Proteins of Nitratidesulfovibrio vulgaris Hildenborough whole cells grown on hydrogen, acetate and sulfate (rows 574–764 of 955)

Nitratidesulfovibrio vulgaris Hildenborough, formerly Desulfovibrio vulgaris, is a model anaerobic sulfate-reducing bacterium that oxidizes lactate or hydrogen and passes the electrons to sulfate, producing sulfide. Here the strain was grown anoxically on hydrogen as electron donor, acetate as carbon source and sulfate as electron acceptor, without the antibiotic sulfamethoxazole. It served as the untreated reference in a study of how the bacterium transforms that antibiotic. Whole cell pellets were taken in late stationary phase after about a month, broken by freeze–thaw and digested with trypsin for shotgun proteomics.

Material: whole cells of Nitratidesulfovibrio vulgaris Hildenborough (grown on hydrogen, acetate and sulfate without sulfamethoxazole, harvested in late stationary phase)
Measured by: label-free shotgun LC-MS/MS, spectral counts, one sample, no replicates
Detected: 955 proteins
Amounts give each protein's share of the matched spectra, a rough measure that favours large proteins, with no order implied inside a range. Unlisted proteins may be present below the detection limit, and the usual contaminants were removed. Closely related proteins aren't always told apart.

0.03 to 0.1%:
argD (Acetylornithine aminotransferase); argS (Arginine--tRNA ligase); azoR (FMN-dependent NADH:quinone oxidoreductase); cheB2 (Protein-glutamate methylesterase/protein-glutamine glutaminase 2); cheV-3 (Chemotaxis protein CheV); cysK (Cysteine synthase); cysS (Cysteine--tRNA ligase); dacA (Diadenylate cyclase); divIVA (Cell division initiation protein DivIVA); DVUA0073 (asparagine synthase (glutamine-hydrolyzing)); DVUA0074 (Sulfotransferase family protein); DVUA0099 (HAMP domain protein); DVU_0059 (AcrB/AcrD/AcrF family protein); DVU_0075 (Aminotransferase, DegT/DnrJ/EryC1/StrS family); DVU_0092 (histidine kinase); DVU_0128 (Membrane protein, putative); DVU_0265 (Membrane protein, putative); DVU_0327 (Exopolysaccharide biosynthesis protein, putative); DVU_0336 (Aminotransferase, DegT/DnrJ/EryC1/StrS family).
DVU_0341 (3-deoxy-D-manno-octulosonate cytidylyltransferase); DVU_0347 (Transferase, hexapeptide repeat family); DVU_0520 (Flagellar hook-associated protein FlgL, putative); DVU_0637 (FAD-dependent protein C-terminal domain-containing protein); DVU_0657 (Heat shock protein, Hsp20 family); DVU_0681 (Sensory/regulatory protein RpfC); DVU_0682 (DNA-binding protein, putative); DVU_0721 (histidine kinase); DVU_0752 (Amino acid ABC transporter, amino acid-binding protein); DVU_0859 (Yip1 domain-containing protein); DVU_0945 (histidine kinase); DVU_0946 (Sigma-54 dependent transcriptional regulator/response regulator); DVU_1045 (Uncharacterized protein); DVU_1475 (Phosphate-specific transport system accessory protein PhoU); DVU_1658 (Transaldolase, putative); DVU_1786 (diguanylate cyclase); DVU_1826 (Uncharacterized protein); DVU_1850 (CBS domain protein); DVU_1901 (Peptidyl-prolyl cis-trans isomerase domain protein).
DVU_1935 (Phosphonate ABC transporter, permease protein); DVU_1986 (Uncharacterized protein); DVU_2025 (BREX system P-loop protein BrxC); DVU_2103 (Iron-sulfur cluster-binding/ATPase domain protein); DVU_2139 (Histone deacetylase family protein); DVU_2224 (Biotin attachment protein); DVU_2228 (MotB protein, putative); DVU_2234 (HI0933 family protein); DVU_2305 (Phosphate transport regulator); DVU_2380 (ABC transporter, ATP-binding protein); DVU_2398 (Rubrerythrin diiron-binding domain-containing protein); DVU_2439 (Efflux transporter, RND family, MFP subunit); DVU_2444 (Flagellin); DVU_2455 (UDP-glucuronate decarboxylase); DVU_2471 (Oxidoreductase, selenocysteine-containing); DVU_2472 (Glycoside hydrolase family 57 N-terminal domain-containing protein); DVU_2485 (Membrane protein, putative); DVU_2546 (histidine kinase); DVU_2652 (Uncharacterized protein).
DVU_2894 (Sigma-54 dependent transcriptional regulator); DVU_2934 (Sigma-54 dependent transcriptional regulator/response regulator); DVU_2973 (Integration host factor, beta subunit); DVU_2984 (Damage-control phosphatase ARMT1-like metal-binding domain-containing protein); DVU_3019 (Radical SAM/B12 binding domain protein); DVU_3068 (GAF domain/sensory box/EAL domain protein); DVU_3136 (Nitroreductase family protein); DVU_3162 (ABC transporter, periplasmic substrate-binding protein); DVU_3214 (Phosphoenolpyruvate synthase); DVU_3254 (PDZ domain protein); DVU_3269 (histidine kinase); DVU_3352 (Lipoprotein, putative); DVU_3384 (Zinc resistance-associated protein homolog); fabD (Malonyl CoA-acyl carrier protein transacylase); flgM (Negative regulator of flagellin synthesis); galE (UDP-glucose 4-epimerase); gltX (Glutamate--tRNA ligase); gpmA (2,3-bisphosphoglycerate-dependent phosphoglycerate mutase); hdrA (Heterodisulfide reductase, A subunit).
hisD (Histidinol dehydrogenase); hpt (Hypoxanthine phosphoribosyltransferase); hslU (ATP-dependent protease ATPase subunit HslU); hynB1 (Periplasmic [NiFe] hydrogenase small subunit 1); iseG (Isethionate sulfite-lyase); khpA (RNA-binding protein KhpA); ldh (L-lactate dehydrogenase); lepB (Signal peptidase I); lpxA (Acyl-[acyl-carrier-protein]--UDP-N-acetylglucosamine O-acyltransferase); murC (UDP-N-acetylmuramate--L-alanine ligase); ndk (Nucleoside diphosphate kinase); nusB (Transcription antitermination protein NusB); panC (Pantothenate synthetase); pepA (Probable cytosol aminopeptidase); phoU (Phosphate-specific transport system accessory protein PhoU); pstS (Phosphate-binding protein); purF (Amidophosphoribosyltransferase); purU (Formyltetrahydrofolate deformylase); rbr (Rubrerythrin).
relA (GTP pyrophosphokinase); rplR (Large ribosomal subunit protein uL18); rpmF (Large ribosomal subunit protein bL32); secG (Protein-export membrane protein SecG); selA (L-seryl-tRNA(Sec) selenium transferase); tpX (Thiol peroxidase); trpA (Tryptophan synthase alpha chain); typA (Large ribosomal subunit assembly factor BipA); upp (Uracil phosphoribosyltransferase); ychF (Ribosome-binding ATPase YchF); yfiA (Ribosome hibernation promoting factor).

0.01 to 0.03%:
argJ (Arginine biosynthesis bifunctional protein ArgJ); cheW-2 (Chemotaxis protein CheW); cobB-1 (Cobyrinate a,c-diamide synthase); def (Peptide deformylase); dfx (Desulfoferrodoxin); DVUA0002 (ParA family protein); DVUA0087 (histidine kinase); DVUA0131 (CRISPR-associated protein, CT1133 family); DVU_0034 (DSBA-like thioredoxin domain protein); DVU_0073 (CDP-glucose-4,6-dehydratase, putative).
DVU_0082 (NAD(P)-binding domain-containing protein); DVU_0105 (Glutamine ABC transporter, ATP-binding protein); DVU_0408 (Response regulator/sensory box/GGDEF domain/EAL domain protein); DVU_0423 (Universal stress protein family); DVU_0495 (Uncharacterized protein); DVU_0552 (Glycosyltransferase 2-like domain-containing protein); DVU_0561 (Glycosyl transferase, group 1 family protein); DVU_0578 (Formate dehydrogenase accessory protein FdhD, putative); DVU_0598 (Carbon starvation protein A, putative); DVU_0629 (Transcriptional regulator, TetR family).
DVU_0685 (Phosphomannomutase); DVU_0744 (Sigma-54 dependent transcriptional regulator/response regulator); DVU_0951 (Molybdopterin molybdenumtransferase); DVU_1037 (Mercuric reductase, putative); DVU_1195 (Lipoprotein, putative); DVU_1244 (Mce/MlaD domain-containing protein); DVU_1408 (Uncharacterized protein); DVU_1657 (TRASH domain-containing protein); DVU_1762 (Membrane protein, putative); DVU_1823 (glutamate synthase (NADPH)).
DVU_1876 (DnaJ protein, putative); DVU_1884 (Methyl-accepting chemotaxis protein); DVU_1900 (Cytoskeleton protein RodZ-like C-terminal domain-containing protein); DVU_1940 (Anaerobic glycerol-3-phosphate dehydrogenase, A subunit, putative); DVU_1942 (DAK2 domain/degV family protein); DVU_1947 (Pyruvate ferredoxin oxidoreductase, gamma subunit, putative); DVU_1948 (Uncharacterized protein); DVU_1973 (Rhodanese-like domain protein); DVU_2075 (ParA family protein); DVU_2127 (von Willebrand factor type A domain protein).
DVU_2352 (Glycosyl transferase, group 2 family protein); DVU_2360 (Oxidoreductase, FAD/NAD-binding family); DVU_2383 (TonB dependent receptor domain protein); DVU_2464 (Uncharacterized protein); DVU_2491 (ABC transporter, ATP-binding protein); DVU_2516 (CBS domain protein); DVU_2540 (2-hydroxyglutaryl-CoA dehydratase, D-component); DVU_2544 (Iron-sulfur cluster-binding protein); DVU_2580 (Response regulator); DVU_2582 (Transcriptional regulator, TetR family).
DVU_2635 (Glycosyl transferase, group 1 family protein); DVU_2673 (Anaerobic glycerol-3-phosphate dehydrogenase, subunit A, truncation); DVU_2683 (L-lactate permease); DVU_2747 (Uncharacterized protein); DVU_2838 (HD/PDEase domain-containing protein); DVU_3005 (Aminotransferase, DegT/DnrJ/EryC1/StrS family); DVU_3066 (DNA-binding protein); DVU_3091 (FAD-dependent oxidoreductase 2 FAD-binding domain-containing protein); DVU_3161 (ABC transporter, ATP-binding protein); DVU_3173 (Uncharacterized protein).
DVU_3247 (Efflux transporter, RND family, MFP subunit); DVU_3330 (Uncharacterized protein); DVU_3332 (P-type Zn(2+) transporter); DVU_3333 (Uncharacterized protein); DVU_3361 (ADP-heptose synthase, putative); frdB (succinate dehydrogenase); hisA (1-(5-phosphoribosyl)-5-[(5-phosphoribosylamino)methylideneamino] imidazole-4-carboxamide isomerase); hisS (Histidine--tRNA ligase); hom (Homoserine dehydrogenase); ispB (Octaprenyl-diphosphate synthase).
kdsA (2-dehydro-3-deoxyphosphooctonate aldolase); metG (Methionine--tRNA ligase); motA-3 (Chemotaxis protein MotA); mtnA (Methylthioribose-1-phosphate isomerase); murA (UDP-N-acetylglucosamine 1-carboxyvinyltransferase); potA (Spermidine/putrescine import ATP-binding protein PotA); prfC (Peptide chain release factor 3); purC (Phosphoribosylaminoimidazole-succinocarboxamide synthase); purD (Phosphoribosylamine--glycine ligase); ribD (Riboflavin biosynthesis protein RibD).
rimO (Ribosomal protein uS12 methylthiotransferase RimO); ruvB (Holliday junction branch migration complex subunit RuvB); thrC (Threonine synthase); tolQ-2 (TolQ protein); ubiE (Demethylmenaquinone methyltransferase).